Oxylipins in rhesus monkey plasma before inhaled placebo treatment

Blood plasma was taken from healthy rhesus monkeys on day 0 of an inhaled placebo course, before any dosing, as part of a study testing inhaled statins for asthma. Oxylipins are oxidised fatty acids made by lipoxygenase, cyclooxygenase and cytochrome P450 enzymes from linoleic, arachidonic, alpha-linolenic and omega-3 fatty acids, and they act as local signals in inflammation and vascular tone.

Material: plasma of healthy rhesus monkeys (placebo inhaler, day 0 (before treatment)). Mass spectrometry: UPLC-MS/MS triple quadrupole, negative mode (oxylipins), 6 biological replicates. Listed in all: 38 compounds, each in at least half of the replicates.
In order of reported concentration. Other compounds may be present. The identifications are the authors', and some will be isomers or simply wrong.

Name	Detected in
13-HODE	6/6
12-HETE	6/6
14-HDoHE	6/6
9-HODE	6/6
15,16-DiHODE	6/6
9,10-DiHOME	6/6
TXB2	6/6
12(13)-EpOME	6/6
12,13-DiHOME	6/6
15(16)-EpODE	6/6
13-HOTrE	6/6
19,20-DiHDPA	6/6
12-HEPE	6/6
17-HDoHE	6/6
9-KODE	6/6
5-HETE	6/6
9(10)-EpOME	6/6
15-HETE	6/6
5-HEPE	6/6
11-HETE	6/6
12(13)-Ep-9-KODE	6/6
PGF2a	6/6
4-HDoHE	6/6
14,15-DiHETrE	6/6
9,10-DiHODE	6/6
11,12-DiHETrE	6/6
PGE2	6/6
19(20)-EpDPE	6/6
15-HEPE	6/6
8,9-DiHETrE	6/6
14(15)-EpETrE	6/6
12(13)-EpODE	6/6
8-HETE	6/6
PGD2	6/6
11(12)-EpETrE	6/6
5-KETE	4/6
6-keto-PGF1a	5/6
6-trans-LTB4	3/6

Linoleic acid products such as 13-HODE, 9-HODE and the DiHOMEs are prominent, which is typical of plasma, where linoleic acid is the most plentiful polyunsaturated fatty acid. The platelet 12-lipoxygenase product 12-HETE and the thromboxane metabolite TXB2 are also high; both can be generated by platelets during blood collection and handling, so their levels may not reflect circulating amounts alone.